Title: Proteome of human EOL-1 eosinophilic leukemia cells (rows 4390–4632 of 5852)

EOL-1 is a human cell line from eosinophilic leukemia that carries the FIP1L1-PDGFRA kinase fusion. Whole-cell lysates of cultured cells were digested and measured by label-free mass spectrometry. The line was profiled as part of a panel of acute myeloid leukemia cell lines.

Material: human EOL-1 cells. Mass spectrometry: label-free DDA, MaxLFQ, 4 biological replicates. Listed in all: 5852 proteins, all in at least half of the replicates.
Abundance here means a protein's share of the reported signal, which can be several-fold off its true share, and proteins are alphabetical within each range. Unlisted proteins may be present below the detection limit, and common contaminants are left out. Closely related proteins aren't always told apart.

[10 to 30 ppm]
{"Gene name": "ABHD17B", "Protein id": "Q5VST6", "Name": "Alpha/beta hydrolase domain-containing protein 17B"}
{"Gene name": "ACOT8", "Protein id": "O14734", "Name": "Acyl-coenzyme A thioesterase 8"}
{"Gene name": "ADAP1", "Protein id": "O75689", "Name": "Arf-GAP with dual PH domain-containing protein 1"}
{"Gene name": "AP1S2", "Protein id": "P56377", "Name": "AP-1 complex subunit sigma-2"}
{"Gene name": "APOL2", "Protein id": "Q9BQE5", "Name": "Apolipoprotein L2"}
{"Gene name": "ARHGAP9", "Protein id": "Q9BRR9", "Name": "Rho GTPase-activating protein 9"}
{"Gene name": "ARID3B", "Protein id": "Q8IVW6", "Name": "AT-rich interactive domain-containing protein 3B"}
{"Gene name": "ARMCX3", "Protein id": "Q9UH62", "Name": "Armadillo repeat-containing X-linked protein 3"}
{"Gene name": "ARNT", "Protein id": "P27540", "Name": "Aryl hydrocarbon receptor nuclear translocator"}
{"Gene name": "ATF2", "Protein id": "P15336", "Name": "Cyclic AMP-dependent transcription factor ATF-2"}
{"Gene name": "ATP11B", "Protein id": "Q9Y2G3", "Name": "Phospholipid-transporting ATPase IF"}
{"Gene name": "ATXN3", "Protein id": "P54252", "Name": "Ataxin-3"}
{"Gene name": "BCKDK", "Protein id": "O14874", "Name": "Branched-chain alpha-ketoacid dehydrogenase kinase"}
{"Gene name": "BCL7A", "Protein id": "Q4VC05", "Name": "B-cell CLL/lymphoma 7 protein family member A"}
{"Gene name": "BLOC1S6", "Protein id": "Q9UL45", "Name": "Biogenesis of lysosome-related organelles complex 1 subunit 6"}
{"Gene name": "BNIP2", "Protein id": "Q12982", "Name": "BCL2/adenovirus E1B 19 kDa protein-interacting protein 2"}
{"Gene name": "BRF1", "Protein id": "Q92994", "Name": "Transcription factor IIIB 90 kDa subunit"}
{"Gene name": "C1orf50", "Protein id": "Q9BV19", "Name": "Uncharacterized protein C1orf50"}
{"Gene name": "CACTIN", "Protein id": "Q8WUQ7", "Name": "Splicing factor Cactin"}
{"Gene name": "CAVIN1", "Protein id": "Q6NZI2", "Name": "Caveolae-associated protein 1"}
{"Gene name": "CBX8", "Protein id": "Q9HC52", "Name": "Chromobox protein homolog 8"}
{"Gene name": "CCDC91", "Protein id": "Q7Z6B0", "Name": "Coiled-coil domain-containing protein 91"}
{"Gene name": "CD151", "Protein id": "P48509", "Name": "CD151 antigen"}
{"Gene name": "CD84", "Protein id": "Q9UIB8", "Name": "SLAM family member 5"}
{"Gene name": "CD99L2", "Protein id": "Q8TCZ2", "Name": "CD99 antigen-like protein 2"}
{"Gene name": "CDC45", "Protein id": "O75419", "Name": "Cell division control protein 45 homolog"}
{"Gene name": "CDCA2", "Protein id": "Q69YH5", "Name": "Cell division cycle-associated protein 2"}
{"Gene name": "CDCA5", "Protein id": "Q96FF9", "Name": "Sororin"}
{"Gene name": "CDK8", "Protein id": "P49336", "Name": "Cyclin-dependent kinase 8"}
{"Gene name": "CDS2", "Protein id": "O95674", "Name": "Phosphatidate cytidylyltransferase 2"}
{"Gene name": "CEP128", "Protein id": "Q6ZU80", "Name": "Centrosomal protein of 128 kDa"}
{"Gene name": "CHCHD1", "Protein id": "Q96BP2", "Name": "Small ribosomal subunit protein mS37"}
{"Gene name": "CHCHD6", "Protein id": "Q9BRQ6", "Name": "MICOS complex subunit MIC25"}
{"Gene name": "CHCHD7", "Protein id": "Q9BUK0", "Name": "Coiled-coil-helix-coiled-coil-helix domain-containing protein 7"}
{"Gene name": "CIT", "Protein id": "O14578", "Name": "Citron Rho-interacting kinase"}
{"Gene name": "CIZ1", "Protein id": "Q9ULV3", "Name": "Cip1-interacting zinc finger protein"}
{"Gene name": "CLK3", "Protein id": "P49761", "Name": "Dual specificity protein kinase CLK3"}
{"Gene name": "CMAS", "Protein id": "Q8NFW8", "Name": "N-acylneuraminate cytidylyltransferase"}
{"Gene name": "COG3", "Protein id": "Q96JB2", "Name": "Conserved oligomeric Golgi complex subunit 3"}
{"Gene name": "COMMD7", "Protein id": "Q86VX2", "Name": "COMM domain-containing protein 7"}
{"Gene name": "CRAT", "Protein id": "P43155", "Name": "Carnitine O-acetyltransferase"}
{"Gene name": "CREB1/CREM", "Protein id": "P16220", "Name": "Cyclic AMP-responsive element-binding protein 1"}
{"Gene name": "CTBS", "Protein id": "Q01459", "Name": "Di-N-acetylchitobiase"}
{"Gene name": "DDA1", "Protein id": "Q9BW61", "Name": "DET1- and DDB1-associated protein 1"}
{"Gene name": "DOLPP1", "Protein id": "Q86YN1", "Name": "Dolichyldiphosphatase 1"}
{"Gene name": "DPH1", "Protein id": "Q9BZG8", "Name": "2-(3-amino-3-carboxypropyl)histidine synthase subunit 1"}
{"Gene name": "ECE2", "Protein id": "O60344", "Name": "Endothelin-converting enzyme 2"}
{"Gene name": "EGLN1", "Protein id": "Q9GZT9", "Name": "Egl nine homolog 1"}
{"Gene name": "EHBP1L1", "Protein id": "Q8N3D4", "Name": "EH domain-binding protein 1-like protein 1"}
{"Gene name": "EML2", "Protein id": "O95834", "Name": "Echinoderm microtubule-associated protein-like 2"}
{"Gene name": "ERCC1", "Protein id": "P07992", "Name": "DNA excision repair protein ERCC-1"}
{"Gene name": "ERGIC2", "Protein id": "Q96RQ1", "Name": "Endoplasmic reticulum-Golgi intermediate compartment protein 2"}
{"Gene name": "ERI3", "Protein id": "O43414", "Name": "ERI1 exoribonuclease 3"}
{"Gene name": "F5GX68", "Protein id": "F5GX68", "Name": ""}
{"Gene name": "F8A1", "Protein id": "P23610", "Name": "40-kDa huntingtin-associated protein"}
{"Gene name": "FOSL2", "Protein id": "P15408", "Name": "Fos-related antigen 2"}
{"Gene name": "FPGS", "Protein id": "Q05932", "Name": "Folylpolyglutamate synthase, mitochondrial"}
{"Gene name": "FSAF1", "Protein id": "Q8NDD1", "Name": "40S small subunit processome assembly factor 1"}
{"Gene name": "GAB2", "Protein id": "Q9UQC2", "Name": "GRB2-associated-binding protein 2"}
{"Gene name": "GCC2", "Protein id": "Q8IWJ2", "Name": "GRIP and coiled-coil domain-containing protein 2"}
{"Gene name": "GEMIN8", "Protein id": "Q9NWZ8", "Name": "Gem-associated protein 8"}
{"Gene name": "GET4", "Protein id": "Q7L5D6", "Name": "Golgi to ER traffic protein 4 homolog"}
{"Gene name": "GFI1", "Protein id": "Q99684", "Name": "Zinc finger protein Gfi-1"}
{"Gene name": "GGPS1", "Protein id": "O95749", "Name": "Geranylgeranyl pyrophosphate synthase"}
{"Gene name": "GLE1", "Protein id": "Q53GS7", "Name": "mRNA export factor GLE1"}
{"Gene name": "GOLGA7", "Protein id": "Q7Z5G4", "Name": "Golgin subfamily A member 7"}
{"Gene name": "GUF1", "Protein id": "Q8N442", "Name": "Translation factor GUF1, mitochondrial"}
{"Gene name": "HMGCR", "Protein id": "P04035", "Name": "3-hydroxy-3-methylglutaryl-coenzyme A reductase"}
{"Gene name": "HMGXB4", "Protein id": "Q9UGU5", "Name": "HMG domain-containing protein 4"}
{"Gene name": "HTATIP2", "Protein id": "Q9BUP3", "Name": "Protein HTATIP2"}
{"Gene name": "IGFBP7", "Protein id": "Q16270", "Name": "Insulin-like growth factor-binding protein 7"}
{"Gene name": "IGLL1", "Protein id": "P15814", "Name": "Immunoglobulin lambda-like polypeptide 1"}
{"Gene name": "KLC2", "Protein id": "Q9H0B6", "Name": "Kinesin light chain 2"}
{"Gene name": "LDB1", "Protein id": "Q86U70", "Name": "LIM domain-binding protein 1"}
{"Gene name": "LRIF1", "Protein id": "Q5T3J3", "Name": "Ligand-dependent nuclear receptor-interacting factor 1"}
{"Gene name": "MAN2A2", "Protein id": "P49641", "Name": "Alpha-mannosidase 2x"}
{"Gene name": "MAPK3", "Protein id": "P27361", "Name": "Mitogen-activated protein kinase 3"}
{"Gene name": "MEAF6", "Protein id": "Q9HAF1", "Name": "Chromatin modification-related protein MEAF6"}
{"Gene name": "MED20", "Protein id": "Q9H944", "Name": "Mediator of RNA polymerase II transcription subunit 20"}
{"Gene name": "MED29", "Protein id": "Q9NX70", "Name": "Mediator of RNA polymerase II transcription subunit 29"}
{"Gene name": "MED6", "Protein id": "O75586", "Name": "Mediator of RNA polymerase II transcription subunit 6"}
{"Gene name": "METTL2B/METTL2A", "Protein id": "Q6P1Q9", "Name": "tRNA N(3)-cytidine methyltransferase METTL2B"}
{"Gene name": "MGRN1", "Protein id": "O60291", "Name": "E3 ubiquitin-protein ligase MGRN1"}
{"Gene name": "MKKS", "Protein id": "Q9HB66", "Name": "Alternative protein MKKS"}
{"Gene name": "MRGBP", "Protein id": "Q9NV56", "Name": "MRG/MORF4L-binding protein"}
{"Gene name": "MRM1", "Protein id": "Q6IN84", "Name": "rRNA methyltransferase 1, mitochondrial"}
{"Gene name": "MROH1", "Protein id": "Q8NDA8", "Name": "Maestro heat-like repeat-containing protein family member 1"}
{"Gene name": "MRPL22", "Protein id": "Q9NWU5", "Name": "Large ribosomal subunit protein uL22m"}
{"Gene name": "MRPS33", "Protein id": "Q9Y291", "Name": "Small ribosomal subunit protein mS33"}
{"Gene name": "MSL2", "Protein id": "Q9HCI7", "Name": "E3 ubiquitin-protein ligase MSL2"}
{"Gene name": "MT-ATP8", "Protein id": "P03928", "Name": "ATP synthase F(0) complex subunit 8"}
{"Gene name": "MTR", "Protein id": "Q99707", "Name": "Methionine synthase"}
{"Gene name": "NAA35", "Protein id": "Q5VZE5", "Name": "N-alpha-acetyltransferase 35, NatC auxiliary subunit"}
{"Gene name": "NARF", "Protein id": "Q9UHQ1", "Name": "Nuclear prelamin A recognition factor"}
{"Gene name": "NEDD1", "Protein id": "Q8NHV4", "Name": "Protein NEDD1"}
{"Gene name": "NFXL1", "Protein id": "Q6ZNB6", "Name": "NF-X1-type zinc finger protein NFXL1"}
{"Gene name": "NOPCHAP1", "Protein id": "Q8N5I9", "Name": "NOP protein chaperone 1"}
{"Gene name": "NSMCE3", "Protein id": "Q96MG7", "Name": "Non-structural maintenance of chromosomes element 3 homolog"}
{"Gene name": "NUDT16", "Protein id": "Q96DE0", "Name": "U8 snoRNA-decapping enzyme"}
{"Gene name": "NXT2", "Protein id": "Q9NPJ8", "Name": "NTF2-related export protein 2"}
{"Gene name": "ODR4", "Protein id": "Q5SWX8", "Name": "Protein odr-4 homolog"}
{"Gene name": "ORC1", "Protein id": "Q13415", "Name": "Origin recognition complex subunit 1"}
{"Gene name": "PCBD2", "Protein id": "Q9H0N5", "Name": "Pterin-4-alpha-carbinolamine dehydratase 2"}
{"Gene name": "PDGFRA", "Protein id": "P16234", "Name": "Platelet-derived growth factor receptor alpha"}
{"Gene name": "PDRG1", "Protein id": "Q9NUG6", "Name": "p53 and DNA damage-regulated protein 1"}
{"Gene name": "PDSS2", "Protein id": "Q86YH6", "Name": "All trans-polyprenyl-diphosphate synthase PDSS2"}
{"Gene name": "PLCG1", "Protein id": "P19174", "Name": "1-phosphatidylinositol 4,5-bisphosphate phosphodiesterase gamma-1"}
{"Gene name": "PMS2", "Protein id": "P54278", "Name": "Mismatch repair endonuclease PMS2"}
{"Gene name": "POMK", "Protein id": "Q9H5K3", "Name": "Protein O-mannose kinase"}
{"Gene name": "PPP3CB", "Protein id": "P16298", "Name": "Serine/threonine-protein phosphatase 2B catalytic subunit beta isoform"}
{"Gene name": "PRAG1", "Protein id": "Q86YV5", "Name": "Inactive tyrosine-protein kinase PRAG1"}
{"Gene name": "PRAM1", "Protein id": "Q96QH2", "Name": "PML-RARA-regulated adapter molecule 1"}
{"Gene name": "PSMG3", "Protein id": "Q9BT73", "Name": "Proteasome assembly chaperone 3"}
{"Gene name": "QSOX1", "Protein id": "O00391", "Name": "Sulfhydryl oxidase 1"}
{"Gene name": "RASA2", "Protein id": "Q15283", "Name": "Ras GTPase-activating protein 2"}
{"Gene name": "REL", "Protein id": "Q04864", "Name": "Proto-oncogene c-Rel"}
{"Gene name": "RETREG3", "Protein id": "Q86VR2", "Name": "Reticulophagy regulator 3"}
{"Gene name": "RGPD3", "Protein id": "A6NKT7", "Name": "RanBP2-like and GRIP domain-containing protein 3"}
{"Gene name": "RRP36", "Protein id": "Q96EU6", "Name": "Ribosomal RNA processing protein 36 homolog"}
{"Gene name": "SENP1", "Protein id": "Q9P0U3", "Name": "Sentrin-specific protease 1"}
{"Gene name": "SHPRH", "Protein id": "Q149N8", "Name": "E3 ubiquitin-protein ligase SHPRH"}
{"Gene name": "SKA1", "Protein id": "Q96BD8", "Name": "SKA complex subunit 1"}
{"Gene name": "SLC38A5", "Protein id": "Q8WUX1", "Name": "Sodium-coupled neutral amino acid transporter 5"}
{"Gene name": "SMIM12", "Protein id": "Q96EX1", "Name": "Small integral membrane protein 12"}
{"Gene name": "SOS1", "Protein id": "Q07889", "Name": "Son of sevenless homolog 1"}
{"Gene name": "STARD7", "Protein id": "Q9NQZ5", "Name": "StAR-related lipid transfer protein 7, mitochondrial"}
{"Gene name": "STRIP1", "Protein id": "Q5VSL9", "Name": "Striatin-interacting protein 1"}
{"Gene name": "STX16", "Protein id": "O14662", "Name": "Syntaxin-16"}
{"Gene name": "SYNJ2BP", "Protein id": "P57105", "Name": "Synaptojanin-2-binding protein"}
{"Gene name": "SYTL1", "Protein id": "Q8IYJ3", "Name": "Synaptotagmin-like protein 1"}
{"Gene name": "SYVN1", "Protein id": "Q86TM6", "Name": "E3 ubiquitin-protein ligase synoviolin"}
{"Gene name": "TAF9", "Protein id": "Q16594", "Name": "Transcription initiation factor TFIID subunit 9"}
{"Gene name": "TARBP2", "Protein id": "Q15633", "Name": "RISC-loading complex subunit TARBP2"}
{"Gene name": "TIMM21", "Protein id": "Q9BVV7", "Name": "Mitochondrial import inner membrane translocase subunit Tim21"}
{"Gene name": "TMEM245", "Protein id": "Q9H330", "Name": "Transmembrane protein 245"}
{"Gene name": "TOP3A", "Protein id": "Q13472", "Name": "DNA topoisomerase 3-alpha"}
{"Gene name": "TRADD", "Protein id": "Q15628", "Name": "Tumor necrosis factor receptor type 1-associated DEATH domain protein"}
{"Gene name": "TRAF6", "Protein id": "Q9Y4K3", "Name": "TNF receptor-associated factor 6"}
{"Gene name": "TRAPPC13", "Protein id": "A5PLN9", "Name": "Trafficking protein particle complex subunit 13"}
{"Gene name": "TRAPPC2L", "Protein id": "Q9UL33", "Name": "Trafficking protein particle complex subunit 2-like protein"}
{"Gene name": "TRIM5", "Protein id": "Q9C035", "Name": "Tripartite motif-containing protein 5"}
{"Gene name": "TRMT10A", "Protein id": "Q8TBZ6", "Name": "tRNA methyltransferase 10 homolog A"}
{"Gene name": "TRMT13", "Protein id": "Q9NUP7", "Name": "tRNA:m(4)X modification enzyme TRM13 homolog"}
{"Gene name": "TRUB1", "Protein id": "Q8WWH5", "Name": "Pseudouridylate synthase TRUB1"}
{"Gene name": "TRUB2", "Protein id": "O95900", "Name": "Pseudouridylate synthase TRUB2, mitochondrial"}
{"Gene name": "TSC2", "Protein id": "P49815", "Name": "Tuberin"}
{"Gene name": "TWF1", "Protein id": "Q12792", "Name": "Twinfilin-1"}
{"Gene name": "TYW3", "Protein id": "Q6IPR3", "Name": "tRNA wybutosine-synthesizing protein 3 homolog"}
{"Gene name": "UBAC2", "Protein id": "Q8NBM4", "Name": "Ubiquitin-associated domain-containing protein 2"}
{"Gene name": "UBL7", "Protein id": "Q96S82", "Name": "Ubiquitin-like protein 7"}
{"Gene name": "UBN1", "Protein id": "Q9NPG3", "Name": "Ubinuclein-1"}
{"Gene name": "USP13", "Protein id": "Q92995", "Name": "Ubiquitin carboxyl-terminal hydrolase 13"}
{"Gene name": "USP25", "Protein id": "Q9UHP3", "Name": "Ubiquitin carboxyl-terminal hydrolase 25"}
{"Gene name": "VPS13D", "Protein id": "Q5THJ4", "Name": "Intermembrane lipid transfer protein VPS13D"}
{"Gene name": "VPS41", "Protein id": "P49754", "Name": "Vacuolar protein sorting-associated protein 41 homolog"}
{"Gene name": "VRK2", "Protein id": "Q86Y07", "Name": "Serine/threonine-protein kinase VRK2"}
{"Gene name": "WASHC3", "Protein id": "Q9Y3C0", "Name": "WASH complex subunit 3"}
{"Gene name": "WDR4", "Protein id": "P57081", "Name": "tRNA (guanine-N(7)-)-methyltransferase non-catalytic subunit WDR4"}
{"Gene name": "WDR6", "Protein id": "Q9NNW5", "Name": "tRNA (34-2'-O)-methyltransferase regulator WDR6"}
{"Gene name": "WWP2", "Protein id": "O00308", "Name": "NEDD4-like E3 ubiquitin-protein ligase WWP2"}
{"Gene name": "XRN1", "Protein id": "Q8IZH2", "Name": "5'-3' exoribonuclease 1"}
{"Gene name": "YIPF5", "Protein id": "Q969M3", "Name": "Protein YIPF5"}
{"Gene name": "ZFPL1", "Protein id": "O95159", "Name": "Zinc finger protein-like 1"}
{"Gene name": "ZNF281", "Protein id": "Q9Y2X9", "Name": "Zinc finger protein 281"}
{"Gene name": "ZNF384", "Protein id": "Q8TF68", "Name": "Zinc finger protein 384"}
{"Gene name": "ZNF460", "Protein id": "Q14592", "Name": "Zinc finger protein 460"}
{"Gene name": "ZNF592", "Protein id": "Q92610", "Name": "Zinc finger protein 592"}
{"Gene name": "ZNF629", "Protein id": "Q9UEG4", "Name": "Zinc finger protein 629"}
{"Gene name": "ZNHIT6", "Protein id": "Q9NWK9", "Name": "Box C/D snoRNA protein 1"}

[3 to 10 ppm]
{"Gene": "ALAS1", "Accession": "P13196", "Protein name": "5-aminolevulinate synthase, non-specific, mitochondrial"}
{"Gene": "AP5B1", "Accession": "Q2VPB7", "Protein name": "AP-5 complex subunit beta-1"}
{"Gene": "ARID4B", "Accession": "Q4LE39", "Protein name": "AT-rich interactive domain-containing protein 4B"}
{"Gene": "ARL14EP", "Accession": "Q8N8R7", "Protein name": "ARL14 effector protein"}
{"Gene": "ATG16L1", "Accession": "Q676U5", "Protein name": "Autophagy-related protein 16-1"}
{"Gene": "ATPAF2", "Accession": "Q8N5M1", "Protein name": "ATP synthase mitochondrial F1 complex assembly factor 2"}
{"Gene": "BAZ2A", "Accession": "Q9UIF9", "Protein name": "Bromodomain adjacent to zinc finger domain protein 2A"}
{"Gene": "CDC37L1", "Accession": "Q7L3B6", "Protein name": "Hsp90 co-chaperone Cdc37-like 1"}
{"Gene": "CDYL", "Accession": "Q9Y232", "Protein name": "Chromodomain Y-like protein"}
{"Gene": "CEPT1", "Accession": "Q9Y6K0", "Protein name": "Choline/ethanolaminephosphotransferase 1"}
{"Gene": "CIR1", "Accession": "Q86X95", "Protein name": "Corepressor interacting with RBPJ 1"}
{"Gene": "DGAT1", "Accession": "O75907", "Protein name": "Diacylglycerol O-acyltransferase 1"}
{"Gene": "DHRS7B", "Accession": "Q6IAN0", "Protein name": "Dehydrogenase/reductase SDR family member 7B"}
{"Gene": "DNMT3A", "Accession": "Q9Y6K1", "Protein name": "DNA (cytosine-5)-methyltransferase 3A"}
{"Gene": "DPYD", "Accession": "Q12882", "Protein name": "Dihydropyrimidine dehydrogenase [NADP(+)]"}
{"Gene": "DROSHA", "Accession": "Q9NRR4", "Protein name": "Ribonuclease 3"}
{"Gene": "DYNLT1", "Accession": "P63172", "Protein name": "Dynein light chain Tctex-type 1"}
{"Gene": "EARS2", "Accession": "Q5JPH6", "Protein name": "Nondiscriminating glutamyl-tRNA synthetase EARS2, mitochondrial"}
{"Gene": "FAM120B", "Accession": "Q96EK7", "Protein name": "Constitutive coactivator of peroxisome proliferator-activated receptor gamma"}
{"Gene": "FARS2", "Accession": "O95363", "Protein name": "Phenylalanine--tRNA ligase, mitochondrial"}
{"Gene": "FCHSD2", "Accession": "O94868", "Protein name": "F-BAR and double SH3 domains protein 2"}
{"Gene": "FHL1", "Accession": "Q13642", "Protein name": "Four and a half LIM domains protein 1"}
{"Gene": "FNDC3A", "Accession": "Q9Y2H6", "Protein name": "Fibronectin type-III domain-containing protein 3A"}
{"Gene": "GPATCH1", "Accession": "Q9BRR8", "Protein name": "G patch domain-containing protein 1"}
{"Gene": "GPCPD1", "Accession": "Q9NPB8", "Protein name": "Glycerophosphocholine phosphodiesterase GPCPD1"}
{"Gene": "GPS2", "Accession": "Q13227", "Protein name": "G protein pathway suppressor 2"}
{"Gene": "GSE1", "Accession": "Q14687", "Protein name": "Genetic suppressor element 1"}
{"Gene": "GTF2H4", "Accession": "Q92759", "Protein name": "General transcription factor IIH subunit 4"}
{"Gene": "INIP", "Accession": "Q9NRY2", "Protein name": "SOSS complex subunit C"}
{"Gene": "ITGB7", "Accession": "P26010", "Protein name": "Integrin beta-7"}
{"Gene": "JUNB", "Accession": "P17275", "Protein name": "Transcription factor JunB"}
{"Gene": "KANSL1", "Accession": "Q7Z3B3", "Protein name": "KAT8 regulatory NSL complex subunit 1"}
{"Gene": "KDM2B", "Accession": "Q8NHM5", "Protein name": "Lysine-specific demethylase 2B"}
{"Gene": "KDM3A", "Accession": "Q9Y4C1", "Protein name": "Lysine-specific demethylase 3A"}
{"Gene": "KLC4", "Accession": "Q9NSK0", "Protein name": "Kinesin light chain 4"}
{"Gene": "LPCAT3", "Accession": "Q6P1A2", "Protein name": "Lysophospholipid acyltransferase 5"}
{"Gene": "MAU2", "Accession": "Q9Y6X3", "Protein name": "MAU2 chromatid cohesion factor homolog"}
{"Gene": "MGAT1", "Accession": "P26572", "Protein name": "Alpha-1,3-mannosyl-glycoprotein 2-beta-N-acetylglucosaminyltransferase"}
{"Gene": "Mgu", "Accession": "P10746", "Protein name": "Uroporphyrinogen-III synthase"}
{"Gene": "MLF2", "Accession": "Q15773", "Protein name": "Myeloid leukemia factor 2"}
{"Gene": "MZT2A", "Accession": "Q6P582", "Protein name": "Mitotic-spindle organizing protein 2A"}
{"Gene": "NEMP1", "Accession": "O14524", "Protein name": "Nuclear envelope integral membrane protein 1"}
{"Gene": "NRAS", "Accession": "P01111", "Protein name": "GTPase NRas"}
{"Gene": "PIK3CB", "Accession": "P42338", "Protein name": "Phosphatidylinositol 4,5-bisphosphate 3-kinase catalytic subunit beta isoform"}
{"Gene": "PIP5K1A", "Accession": "Q99755", "Protein name": "Phosphatidylinositol 4-phosphate 5-kinase type-1 alpha"}
{"Gene": "PLPPR3", "Accession": "Q6T4P5", "Protein name": "Phospholipid phosphatase-related protein type 3"}
{"Gene": "PPP2R5A", "Accession": "Q15172", "Protein name": "Serine/threonine-protein phosphatase 2A 56 kDa regulatory subunit alpha isoform"}
{"Gene": "PRC1", "Accession": "O43663", "Protein name": "Protein regulator of cytokinesis 1"}
{"Gene": "PRKCA", "Accession": "P17252", "Protein name": "Protein kinase C alpha type"}
{"Gene": "PRRC2B", "Accession": "Q5JSZ5", "Protein name": "Protein PRRC2B"}
{"Gene": "PRUNE1", "Accession": "Q86TP1", "Protein name": "Exopolyphosphatase PRUNE1"}
{"Gene": "R3HDM1", "Accession": "Q15032", "Protein name": "R3H domain-containing protein 1"}
{"Gene": "RAD51AP1", "Accession": "Q96B01", "Protein name": "RAD51-associated protein 1"}
{"Gene": "RFX5", "Accession": "P48382", "Protein name": "DNA-binding protein RFX5"}
{"Gene": "RNF5", "Accession": "Q99942", "Protein name": "E3 ubiquitin-protein ligase RNF5"}
{"Gene": "SAMD9", "Accession": "Q5K651", "Protein name": "Sterile alpha motif domain-containing protein 9"}
{"Gene": "SCD", "Accession": "O00767", "Protein name": "Stearoyl-CoA desaturase"}
{"Gene": "SDHAF2", "Accession": "Q9NX18", "Protein name": "Succinate dehydrogenase assembly factor 2, mitochondrial"}
{"Gene": "SEPTIN8", "Accession": "Q92599", "Protein name": "Septin-8"}
{"Gene": "SESN1", "Accession": "Q9Y6P5", "Protein name": "Sestrin-1"}
{"Gene": "SLC25A40", "Accession": "Q8TBP6", "Protein name": "Mitochondrial glutathione transporter SLC25A40"}
{"Gene": "STEEP1", "Accession": "Q9H5V9", "Protein name": "STING ER exit protein"}
{"Gene": "STX3", "Accession": "Q13277", "Protein name": "Syntaxin-3"}
{"Gene": "TMEM14C", "Accession": "Q9P0S9", "Protein name": "Transmembrane protein 14C"}
{"Gene": "TRIO", "Accession": "O75962", "Protein name": "Triple functional domain protein"}
{"Gene": "TTC5", "Accession": "Q8N0Z6", "Protein name": "Tetratricopeptide repeat protein 5"}
{"Gene": "UBE2E1", "Accession": "P51965", "Protein name": "Ubiquitin-conjugating enzyme E2 E1"}
{"Gene": "USP32", "Accession": "Q8NFA0", "Protein name": "Ubiquitin carboxyl-terminal hydrolase 32"}
{"Gene": "VPS50", "Accession": "Q96JG6", "Protein name": "Syndetin"}
{"Gene": "VRK3", "Accession": "Q8IV63", "Protein name": "Serine/threonine-protein kinase VRK3"}
{"Gene": "XXYLT1", "Accession": "Q8NBI6", "Protein name": "Xyloside xylosyltransferase 1"}
{"Gene": "YRDC", "Accession": "Q86U90", "Protein name": "Threonylcarbamoyl-AMP synthase"}
{"Gene": "ZHX1", "Accession": "Q9UKY1", "Protein name": "Zinc fingers and homeoboxes protein 1"}
{"Gene": "ZNF106", "Accession": "Q9H2Y7", "Protein name": "Zinc finger protein 106"}